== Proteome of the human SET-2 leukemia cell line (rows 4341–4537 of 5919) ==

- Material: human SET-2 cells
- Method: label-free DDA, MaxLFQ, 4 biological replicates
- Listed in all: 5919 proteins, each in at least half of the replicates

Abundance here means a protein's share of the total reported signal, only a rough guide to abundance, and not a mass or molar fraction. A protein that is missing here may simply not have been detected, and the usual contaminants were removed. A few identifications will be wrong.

{"gene": "DCP2", "accession": "Q8IU60", "name": "m7GpppN-mRNA hydrolase", "amount (ppm)": 12}
{"gene": "CDK8", "accession": "P49336", "name": "Cyclin-dependent kinase 8", "amount (ppm)": 12}
{"gene": "CNNM3", "accession": "Q8NE01", "name": "Metal transporter CNNM3", "amount (ppm)": 12}
{"gene": "SPINT2", "accession": "O43291", "name": "Kunitz-type protease inhibitor 2", "amount (ppm)": 12}
{"gene": "ZNF521", "accession": "Q96K83", "name": "Zinc finger protein 521", "amount (ppm)": 12}
{"gene": "TNRC6B", "accession": "Q9UPQ9", "name": "Trinucleotide repeat-containing gene 6B protein", "amount (ppm)": 12}
{"gene": "EMC3", "accession": "Q9P0I2", "name": "ER membrane protein complex subunit 3", "amount (ppm)": 12}
{"gene": "MRPS33", "accession": "Q9Y291", "name": "Small ribosomal subunit protein mS33", "amount (ppm)": 12}
{"gene": "GOLGA7", "accession": "Q7Z5G4", "name": "Golgin subfamily A member 7", "amount (ppm)": 12}
{"gene": "SCAI", "accession": "Q8N9R8", "name": "Protein SCAI", "amount (ppm)": 12}
{"gene": "NRM", "accession": "Q8IXM6", "name": "Nurim", "amount (ppm)": 12}
{"gene": "NOM1", "accession": "Q5C9Z4", "name": "Nucleolar MIF4G domain-containing protein 1", "amount (ppm)": 12}
{"gene": "POLR3C", "accession": "Q9BUI4", "name": "DNA-directed RNA polymerase III subunit RPC3", "amount (ppm)": 12}
{"gene": "MCTP2", "accession": "Q6DN12", "name": "Multiple C2 and transmembrane domain-containing protein 2", "amount (ppm)": 12}
{"gene": "CDCA5", "accession": "Q96FF9", "name": "Sororin", "amount (ppm)": 12}
{"gene": "HECTD4", "accession": "Q9Y4D8", "name": "Probable E3 ubiquitin-protein ligase HECTD4", "amount (ppm)": 12}
{"gene": "PRKCA", "accession": "P17252", "name": "Protein kinase C alpha type", "amount (ppm)": 12}
{"gene": "DLGAP4", "accession": "Q9Y2H0", "name": "Disks large-associated protein 4", "amount (ppm)": 12}
{"gene": "RBPJ", "accession": "Q06330", "name": "Recombining binding protein suppressor of hairless", "amount (ppm)": 12}
{"gene": "ZC3H7B", "accession": "Q9UGR2", "name": "Zinc finger CCCH domain-containing protein 7B", "amount (ppm)": 12}
{"gene": "CAMSAP1", "accession": "Q5T5Y3", "name": "Calmodulin-regulated spectrin-associated protein 1", "amount (ppm)": 12}
{"gene": "TEX264", "accession": "Q9Y6I9", "name": "Testis-expressed protein 264", "amount (ppm)": 12}
{"gene": "ECSIT", "accession": "Q9BQ95", "name": "Evolutionarily conserved signaling intermediate in Toll pathway, mitochondrial", "amount (ppm)": 12}
{"gene": "CDAN1", "accession": "Q8IWY9", "name": "Codanin-1", "amount (ppm)": 12}
{"gene": "ZFP36L2", "accession": "P47974", "name": "mRNA decay activator protein ZFP36L2", "amount (ppm)": 12}
{"gene": "CRAT", "accession": "P43155", "name": "Carnitine O-acetyltransferase", "amount (ppm)": 12}
{"gene": "COX8A", "accession": "P10176", "name": "Cytochrome c oxidase subunit 8A, mitochondrial", "amount (ppm)": 12}
{"gene": "EZH2", "accession": "Q15910", "name": "Histone-lysine N-methyltransferase EZH2", "amount (ppm)": 12}
{"gene": "TGS1", "accession": "Q96RS0", "name": "Trimethylguanosine synthase", "amount (ppm)": 12}
{"gene": "RPP38", "accession": "P78345", "name": "Ribonuclease P protein subunit p38", "amount (ppm)": 12}
{"gene": "MAFG", "accession": "O15525", "name": "Transcription factor MafG", "amount (ppm)": 12}
{"gene": "SLC4A1", "accession": "P02730", "name": "Band 3 anion transport protein", "amount (ppm)": 12}
{"gene": "ZNF761", "accession": "Q86XN6", "name": "Zinc finger protein 761", "amount (ppm)": 12}
{"gene": "MRM1", "accession": "Q6IN84", "name": "rRNA methyltransferase 1, mitochondrial", "amount (ppm)": 12}
{"gene": "MPG", "accession": "P29372", "name": "DNA-3-methyladenine glycosylase", "amount (ppm)": 12}
{"gene": "POLB", "accession": "P06746", "name": "DNA polymerase beta", "amount (ppm)": 12}
{"gene": "MED8", "accession": "Q96G25", "name": "Mediator of RNA polymerase II transcription subunit 8", "amount (ppm)": 12}
{"gene": "NEDD1", "accession": "Q8NHV4", "name": "Protein NEDD1", "amount (ppm)": 11}
{"gene": "EMC10", "accession": "Q5UCC4", "name": "ER membrane protein complex subunit 10", "amount (ppm)": 11}
{"gene": "IKZF3", "accession": "Q9UKT9", "name": "Zinc finger protein Aiolos", "amount (ppm)": 11}
{"gene": "MLYCD", "accession": "O95822", "name": "Malonyl-CoA decarboxylase, mitochondrial", "amount (ppm)": 11}
{"gene": "ELMOD2", "accession": "Q8IZ81", "name": "ELMO domain-containing protein 2", "amount (ppm)": 11}
{"gene": "LAIR1", "accession": "Q6GTX8", "name": "Leukocyte-associated immunoglobulin-like receptor 1", "amount (ppm)": 11}
{"gene": "METTL14", "accession": "Q9HCE5", "name": "N(6)-adenosine-methyltransferase non-catalytic subunit METTL14", "amount (ppm)": 11}
{"gene": "RAPGEF6", "accession": "Q8TEU7", "name": "Rap guanine nucleotide exchange factor 6", "amount (ppm)": 11}
{"gene": "RASA1", "accession": "P20936", "name": "Ras GTPase-activating protein 1", "amount (ppm)": 11}
{"gene": "ODR4", "accession": "Q5SWX8", "name": "Protein odr-4 homolog", "amount (ppm)": 11}
{"gene": "AIF1", "accession": "P55008", "name": "Allograft inflammatory factor 1", "amount (ppm)": 11}
{"gene": "KDM4A", "accession": "O75164", "name": "Lysine-specific demethylase 4A", "amount (ppm)": 11}
{"gene": "GTPBP6", "accession": "O43824", "name": "Putative GTP-binding protein 6", "amount (ppm)": 11}
{"gene": "FRY", "accession": "Q5TBA9", "name": "Protein furry homolog", "amount (ppm)": 11}
{"gene": "MIOS", "accession": "Q9NXC5", "name": "GATOR2 complex protein MIOS", "amount (ppm)": 11}
{"gene": "NMT2", "accession": "O60551", "name": "Glycylpeptide N-tetradecanoyltransferase 2", "amount (ppm)": 11}
{"gene": "MT-ND5", "accession": "P03915", "name": "NADH-ubiquinone oxidoreductase chain 5", "amount (ppm)": 11}
{"gene": "GPC4", "accession": "O75487", "name": "Glypican-4", "amount (ppm)": 11}
{"gene": "TRMT11", "accession": "Q7Z4G4", "name": "tRNA (guanine(10)-N(2))-methyltransferase TRMT11", "amount (ppm)": 11}
{"gene": "UBE2J1", "accession": "Q9Y385", "name": "Ubiquitin-conjugating enzyme E2 J1", "amount (ppm)": 11}
{"gene": "NFYB", "accession": "P25208", "name": "Nuclear transcription factor Y subunit beta", "amount (ppm)": 11}
{"gene": "C1orf226", "accession": "A1L170", "name": "Uncharacterized protein C1orf226", "amount (ppm)": 11}
{"gene": "MALSU1", "accession": "Q96EH3", "name": "Mitochondrial assembly of ribosomal large subunit protein 1", "amount (ppm)": 11}
{"gene": "BLOC1S4", "accession": "Q9NUP1", "name": "Biogenesis of lysosome-related organelles complex 1 subunit 4", "amount (ppm)": 11}
{"gene": "ZNHIT6", "accession": "Q9NWK9", "name": "Box C/D snoRNA protein 1", "amount (ppm)": 11}
{"gene": "H3C1", "accession": "P68431", "name": "Histone H3.1", "amount (ppm)": 11}
{"gene": "LAMC1", "accession": "P11047", "name": "Laminin subunit gamma-1", "amount (ppm)": 11}
{"gene": "NFRKB", "accession": "Q6P4R8", "name": "Nuclear factor related to kappa-B-binding protein", "amount (ppm)": 11}
{"gene": "MED29", "accession": "Q9NX70", "name": "Mediator of RNA polymerase II transcription subunit 29", "amount (ppm)": 11}
{"gene": "BRD1", "accession": "O95696", "name": "Bromodomain-containing protein 1", "amount (ppm)": 11}
{"gene": "AMFR", "accession": "Q9UKV5", "name": "E3 ubiquitin-protein ligase AMFR", "amount (ppm)": 11}
{"gene": "SMG7", "accession": "Q92540", "name": "Nonsense-mediated mRNA decay factor SMG7", "amount (ppm)": 11}
{"gene": "UBE2F", "accession": "Q969M7", "name": "NEDD8-conjugating enzyme UBE2F", "amount (ppm)": 11}
{"gene": "RBBP9", "accession": "O75884", "name": "Serine hydrolase RBBP9", "amount (ppm)": 11}
{"gene": "STING1", "accession": "Q86WV6", "name": "Stimulator of interferon genes protein", "amount (ppm)": 11}
{"gene": "MIS18BP1", "accession": "Q6P0N0", "name": "Mis18-binding protein 1", "amount (ppm)": 11}
{"gene": "GMFB", "accession": "P60983", "name": "Glia maturation factor beta", "amount (ppm)": 11}
{"gene": "FHIP2A", "accession": "Q5W0V3", "name": "FHF complex subunit HOOK interacting protein 2A", "amount (ppm)": 11}
{"gene": "QPCTL", "accession": "Q9NXS2", "name": "Glutaminyl-peptide cyclotransferase-like protein", "amount (ppm)": 11}
{"gene": "PTPRJ", "accession": "Q12913", "name": "Receptor-type tyrosine-protein phosphatase eta", "amount (ppm)": 11}
{"gene": "SKA3", "accession": "Q8IX90", "name": "Spindle and kinetochore-associated protein 3", "amount (ppm)": 11}
{"gene": "CRPPA", "accession": "A4D126", "name": "D-ribitol-5-phosphate cytidylyltransferase", "amount (ppm)": 11}
{"gene": "ITPRID2", "accession": "P28290", "name": "Protein ITPRID2", "amount (ppm)": 11}
{"gene": "ORC5", "accession": "O43913", "name": "Origin recognition complex subunit 5", "amount (ppm)": 11}
{"gene": "GULP1", "accession": "Q9UBP9", "name": "PTB domain-containing engulfment adapter protein 1", "amount (ppm)": 11}
{"gene": "POMP", "accession": "Q9Y244", "name": "Proteasome maturation protein", "amount (ppm)": 11}
{"gene": "MED28", "accession": "Q9H204", "name": "Mediator of RNA polymerase II transcription subunit 28", "amount (ppm)": 11}
{"gene": "ESAM", "accession": "Q96AP7", "name": "Endothelial cell-selective adhesion molecule", "amount (ppm)": 11}
{"gene": "PXK", "accession": "Q7Z7A4", "name": "PX domain-containing protein kinase-like protein", "amount (ppm)": 11}
{"gene": "ACP2", "accession": "P11117", "name": "Lysosomal acid phosphatase", "amount (ppm)": 11}
{"gene": "MACO1", "accession": "Q8N5G2", "name": "Macoilin", "amount (ppm)": 11}
{"gene": "DCAF11", "accession": "Q8TEB1", "name": "DDB1- and CUL4-associated factor 11", "amount (ppm)": 11}
{"gene": "QSOX2", "accession": "Q6ZRP7", "name": "Sulfhydryl oxidase 2", "amount (ppm)": 11}
{"gene": "EI24", "accession": "O14681", "name": "Etoposide-induced protein 2.4 homolog", "amount (ppm)": 11}
{"gene": "PDXP", "accession": "Q96GD0", "name": "Chronophin", "amount (ppm)": 11}
{"gene": "SAMD1", "accession": "Q6SPF0", "name": "Sterile alpha motif domain-containing protein 1", "amount (ppm)": 11}
{"gene": "ZNF24", "accession": "P17028", "name": "Zinc finger protein 24", "amount (ppm)": 11}
{"gene": "MKKS", "accession": "Q9HB66", "name": "Alternative protein MKKS", "amount (ppm)": 11}
{"gene": "RILP", "accession": "Q96NA2", "name": "Rab-interacting lysosomal protein", "amount (ppm)": 11}
{"gene": "KLF1", "accession": "Q13351", "name": "Krueppel-like factor 1", "amount (ppm)": 11}
{"gene": "PDSS2", "accession": "Q86YH6", "name": "All trans-polyprenyl-diphosphate synthase PDSS2", "amount (ppm)": 11}
{"gene": "MOSPD2", "accession": "Q8NHP6", "name": "Motile sperm domain-containing protein 2", "amount (ppm)": 11}
{"gene": "MVB12A", "accession": "Q96EY5", "name": "Multivesicular body subunit 12A", "amount (ppm)": 11}
{"gene": "ZWINT", "accession": "O95229", "name": "Outer kinetochore KNL1 complex subunit ZWINT", "amount (ppm)": 11}
{"gene": "ATF2", "accession": "P15336", "name": "Cyclic AMP-dependent transcription factor ATF-2", "amount (ppm)": 11}
{"gene": "MED27", "accession": "Q6P2C8", "name": "Mediator of RNA polymerase II transcription subunit 27", "amount (ppm)": 11}
{"gene": "CHTF18", "accession": "Q8WVB6", "name": "Chromosome transmission fidelity protein 18 homolog", "amount (ppm)": 11}
{"gene": "ELOVL5", "accession": "Q9NYP7", "name": "Very long chain fatty acid elongase 5", "amount (ppm)": 11}
{"gene": "STK11IP", "accession": "Q8N1F8", "name": "Serine/threonine-protein kinase 11-interacting protein", "amount (ppm)": 11}
{"gene": "APOBEC3B", "accession": "Q9UH17", "name": "DNA dC->dU-editing enzyme APOBEC-3B", "amount (ppm)": 11}
{"gene": "VPS72", "accession": "Q15906", "name": "Vacuolar protein sorting-associated protein 72 homolog", "amount (ppm)": 11}
{"gene": "TTC19", "accession": "Q6DKK2", "name": "Tetratricopeptide repeat protein 19, mitochondrial", "amount (ppm)": 11}
{"gene": "KLHDC4", "accession": "Q8TBB5", "name": "Kelch domain-containing protein 4", "amount (ppm)": 11}
{"gene": "CLCN7", "accession": "P51798", "name": "H(+)/Cl(-) exchange transporter 7", "amount (ppm)": 11}
{"gene": "GPAT3", "accession": "Q53EU6", "name": "Glycerol-3-phosphate acyltransferase 3", "amount (ppm)": 11}
{"gene": "TRIM58", "accession": "Q8NG06", "name": "E3 ubiquitin-protein ligase TRIM58", "amount (ppm)": 11}
{"gene": "BAG4", "accession": "O95429", "name": "BAG family molecular chaperone regulator 4", "amount (ppm)": 11}
{"gene": "MBD1", "accession": "Q9UIS9", "name": "Methyl-CpG-binding domain protein 1", "amount (ppm)": 11}
{"gene": "NUDT16L1", "accession": "Q9BRJ7", "name": "Tudor-interacting repair regulator protein", "amount (ppm)": 11}
{"gene": "CREB1/CREM", "accession": "P16220", "name": "Cyclic AMP-responsive element-binding protein 1", "amount (ppm)": 11}
{"gene": "ROMO1", "accession": "P60602", "name": "Reactive oxygen species modulator 1", "amount (ppm)": 11}
{"gene": "REEP3", "accession": "Q6NUK4", "name": "Receptor expression-enhancing protein 3", "amount (ppm)": 11}
{"gene": "USP36", "accession": "Q9P275", "name": "Ubiquitin carboxyl-terminal hydrolase 36", "amount (ppm)": 11}
{"gene": "ITM2A", "accession": "O43736", "name": "Integral membrane protein 2A", "amount (ppm)": 11}
{"gene": "ING5", "accession": "Q8WYH8", "name": "Inhibitor of growth protein 5", "amount (ppm)": 11}
{"gene": "NF2", "accession": "P35240", "name": "Merlin", "amount (ppm)": 11}
{"gene": "TRAPPC1", "accession": "Q9Y5R8", "name": "Trafficking protein particle complex subunit 1", "amount (ppm)": 11}
{"gene": "NSMCE3", "accession": "Q96MG7", "name": "Non-structural maintenance of chromosomes element 3 homolog", "amount (ppm)": 11}
{"gene": "WASHC3", "accession": "Q9Y3C0", "name": "WASH complex subunit 3", "amount (ppm)": 11}
{"gene": "PM20D2", "accession": "Q8IYS1", "name": "Xaa-Arg dipeptidase", "amount (ppm)": 11}
{"gene": "MPHOSPH6", "accession": "Q99547", "name": "M-phase phosphoprotein 6", "amount (ppm)": 11}
{"gene": "IQSEC1", "accession": "Q6DN90", "name": "IQ motif and SEC7 domain-containing protein 1", "amount (ppm)": 11}
{"gene": "IMPACT", "accession": "Q9P2X3", "name": "Protein IMPACT", "amount (ppm)": 11}
{"gene": "STX6", "accession": "O43752", "name": "Syntaxin-6", "amount (ppm)": 11}
{"gene": "XPC", "accession": "Q01831", "name": "DNA repair protein complementing XP-C cells", "amount (ppm)": 11}
{"gene": "UVRAG", "accession": "Q9P2Y5", "name": "UV radiation resistance-associated gene protein", "amount (ppm)": 10}
{"gene": "EEF1A2", "accession": "Q05639", "name": "Elongation factor 1-alpha 2", "amount (ppm)": 10}
{"gene": "CDCA2", "accession": "Q69YH5", "name": "Cell division cycle-associated protein 2", "amount (ppm)": 10}
{"gene": "MTIF2", "accession": "P46199", "name": "Translation initiation factor IF-2, mitochondrial", "amount (ppm)": 10}
{"gene": "SEC11C", "accession": "Q9BY50", "name": "Signal peptidase complex catalytic subunit SEC11C", "amount (ppm)": 10}
{"gene": "HMMR", "accession": "O75330", "name": "Hyaluronan mediated motility receptor", "amount (ppm)": 10}
{"gene": "ATXN3", "accession": "P54252", "name": "Ataxin-3", "amount (ppm)": 10}
{"gene": "COG7", "accession": "P83436", "name": "Conserved oligomeric Golgi complex subunit 7", "amount (ppm)": 10}
{"gene": "UQCC6", "accession": "Q69YU5", "name": "Ubiquinol-cytochrome c reductase complex assembly factor 6", "amount (ppm)": 10}
{"gene": "WDR55", "accession": "Q9H6Y2", "name": "WD repeat-containing protein 55", "amount (ppm)": 10}
{"gene": "SYF2", "accession": "O95926", "name": "Pre-mRNA-splicing factor SYF2", "amount (ppm)": 10}
{"gene": "ANAPC4", "accession": "Q9UJX5", "name": "Anaphase-promoting complex subunit 4", "amount (ppm)": 10}
{"gene": "CYP11A1", "accession": "P05108", "name": "Cholesterol side-chain cleavage enzyme, mitochondrial", "amount (ppm)": 10}
{"gene": "NAF1", "accession": "Q96HR8", "name": "H/ACA ribonucleoprotein complex non-core subunit NAF1", "amount (ppm)": 10}
{"gene": "AVL9", "accession": "Q8NBF6", "name": "Late secretory pathway protein AVL9 homolog", "amount (ppm)": 10}
{"gene": "ZNF146", "accession": "Q15072", "name": "Zinc finger protein OZF", "amount (ppm)": 10}
{"gene": "UBAC2", "accession": "Q8NBM4", "name": "Ubiquitin-associated domain-containing protein 2", "amount (ppm)": 10}
{"gene": "B3GAT3", "accession": "O94766", "name": "Galactosylgalactosylxylosylprotein 3-beta-glucuronosyltransferase 3", "amount (ppm)": 10}
{"gene": "HYCC1", "accession": "Q9BYI3", "name": "Hyccin", "amount (ppm)": 10}
{"gene": "NQO1", "accession": "P15559", "name": "NAD(P)H dehydrogenase [quinone] 1", "amount (ppm)": 10}
{"gene": "RPUSD4", "accession": "Q96CM3", "name": "Pseudouridylate synthase RPUSD4, mitochondrial", "amount (ppm)": 10}
{"gene": "PPM1H", "accession": "Q9ULR3", "name": "Protein phosphatase 1H", "amount (ppm)": 10}
{"gene": "PRKD3", "accession": "O94806", "name": "Serine/threonine-protein kinase D3", "amount (ppm)": 10}
{"gene": "ZFPL1", "accession": "O95159", "name": "Zinc finger protein-like 1", "amount (ppm)": 10}
{"gene": "NOP53", "accession": "Q9NZM5", "name": "Ribosome biogenesis protein NOP53", "amount (ppm)": 10}
{"gene": "EDRF1", "accession": "Q3B7T1", "name": "Erythroid differentiation-related factor 1", "amount (ppm)": 10}
{"gene": "PON2", "accession": "G3XAK4", "name": "Paraoxonase", "amount (ppm)": 10}
{"gene": "KCTD15", "accession": "Q96SI1", "name": "BTB/POZ domain-containing protein KCTD15", "amount (ppm)": 10}
{"gene": "MTG1", "accession": "Q9BT17", "name": "Mitochondrial ribosome-associated GTPase 1", "amount (ppm)": 10}
{"gene": "VWA5A", "accession": "O00534", "name": "von Willebrand factor A domain-containing protein 5A", "amount (ppm)": 10}
{"gene": "TBCEL", "accession": "Q5QJ74", "name": "Tubulin-specific chaperone cofactor E-like protein", "amount (ppm)": 10}
{"gene": "SPTY2D1", "accession": "Q68D10", "name": "Protein SPT2 homolog", "amount (ppm)": 10}
{"gene": "GATA2", "accession": "P23769", "name": "Endothelial transcription factor GATA-2", "amount (ppm)": 10}
{"gene": "ADO", "accession": "Q96SZ5", "name": "2-aminoethanethiol dioxygenase", "amount (ppm)": 10}
{"gene": "PSD4", "accession": "Q8NDX1", "name": "PH and SEC7 domain-containing protein 4", "amount (ppm)": 10}
{"gene": "BORCS6", "accession": "Q96GS4", "name": "BLOC-1-related complex subunit 6", "amount (ppm)": 10}
{"gene": "DPCD", "accession": "Q9BVM2", "name": "Protein DPCD", "amount (ppm)": 10}
{"gene": "TPST2", "accession": "O60704", "name": "Protein-tyrosine sulfotransferase 2", "amount (ppm)": 10}
{"gene": "DHX57", "accession": "Q6P158", "name": "Putative ATP-dependent RNA helicase DHX57", "amount (ppm)": 10}
{"gene": "RAB43", "accession": "Q86YS6", "name": "Ras-related protein Rab-43", "amount (ppm)": 10}
{"gene": "INTS8", "accession": "Q75QN2", "name": "Integrator complex subunit 8", "amount (ppm)": 10}
{"gene": "IRAK1", "accession": "P51617", "name": "Interleukin-1 receptor-associated kinase 1", "amount (ppm)": 10}
{"gene": "MED17", "accession": "Q9NVC6", "name": "Mediator of RNA polymerase II transcription subunit 17", "amount (ppm)": 10}
{"gene": "AMDHD2", "accession": "Q9Y303", "name": "N-acetylglucosamine-6-phosphate deacetylase", "amount (ppm)": 10}
{"gene": "KATNB1", "accession": "Q9BVA0", "name": "Katanin p80 WD40 repeat-containing subunit B1", "amount (ppm)": 10}
{"gene": "RFX5", "accession": "P48382", "name": "DNA-binding protein RFX5", "amount (ppm)": 10}
{"gene": "ATP11B", "accession": "Q9Y2G3", "name": "Phospholipid-transporting ATPase IF", "amount (ppm)": 10}
{"gene": "GNAI1", "accession": "P63096", "name": "Guanine nucleotide-binding protein G(i) subunit alpha-1", "amount (ppm)": 10}
{"gene": "F5GX68", "accession": "F5GX68", "name": "", "amount (ppm)": 10}
{"gene": "WIPI2", "accession": "Q9Y4P8", "name": "WD repeat domain phosphoinositide-interacting protein 2", "amount (ppm)": 10}
{"gene": "MRPS11", "accession": "P82912", "name": "Small ribosomal subunit protein uS11m", "amount (ppm)": 10}
{"gene": "RPL26L1", "accession": "Q9UNX3", "name": "Ribosomal protein uL24-like", "amount (ppm)": 10}
{"gene": "MAN2A1", "accession": "Q16706", "name": "Alpha-mannosidase 2", "amount (ppm)": 10}
{"gene": "RBMXL1", "accession": "Q96E39", "name": "RNA binding motif protein, X-linked-like-1", "amount (ppm)": 10}
{"gene": "ASDURF", "accession": "L0R819", "name": "ASNSD1 upstream open reading frame protein", "amount (ppm)": 10}
{"gene": "MED20", "accession": "Q9H944", "name": "Mediator of RNA polymerase II transcription subunit 20", "amount (ppm)": 10}
{"gene": "CLIC6", "accession": "Q96NY7", "name": "Chloride intracellular channel protein 6", "amount (ppm)": 10}
{"gene": "COMMD3", "accession": "Q9UBI1", "name": "COMM domain-containing protein 3", "amount (ppm)": 10}
{"gene": "HMG20B", "accession": "Q9P0W2", "name": "SWI/SNF-related matrix-associated actin-dependent regulator of chromatin subfamily E member 1-related", "amount (ppm)": 10}
{"gene": "PHF10", "accession": "Q8WUB8", "name": "PHD finger protein 10", "amount (ppm)": 10}
{"gene": "FARP1", "accession": "Q9Y4F1", "name": "FERM, ARHGEF and pleckstrin domain-containing protein 1", "amount (ppm)": 10}
{"gene": "POLR2M", "accession": "Q6EEV4", "name": "DNA-directed RNA polymerase II subunit GRINL1A, isoforms 4/5", "amount (ppm)": 10}
{"gene": "NKAP", "accession": "Q8N5F7", "name": "NF-kappa-B-activating protein", "amount (ppm)": 10}
{"gene": "LGALS3BP", "accession": "Q08380", "name": "Galectin-3-binding protein", "amount (ppm)": 10}
{"gene": "KNL1", "accession": "Q8NG31", "name": "Outer kinetochore KNL1 complex subunit KNL1", "amount (ppm)": 10}